== truC tRNA pseudouridine synthase C in Escherichia coli [P0AA41] ==

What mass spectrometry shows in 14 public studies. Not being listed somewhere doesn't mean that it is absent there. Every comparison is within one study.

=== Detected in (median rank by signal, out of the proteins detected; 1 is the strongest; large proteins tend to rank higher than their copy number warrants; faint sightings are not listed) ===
- cultured cells (Escherichia coli with Escherichia virus T7) | rank 1400 of 2700 (1 study)
- cultured cells | rank 1300 of 2200 (10 studies, middle half 1300 to 1400)
- biofilm | rank 1800 of 2600 (1 study)

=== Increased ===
- Escherichia coli ATCC 25922 grown to early stationary phase in Mueller-Hinton broth; nitroxoline-resistant mutant M7 vs wild type: 1.8x (n=4)

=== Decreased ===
- soluble fraction of E. coli delta metC cells grown in minimal medium to stationary phase; Resc4 expression vs natural metC expression: 1.7x (n=3)

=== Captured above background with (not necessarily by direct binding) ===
- soluble lysate of Escherichia coli on Ni-NTA columns; Resc4 pull-down vs column without bait: quantified only in Resc4 bait (n=2)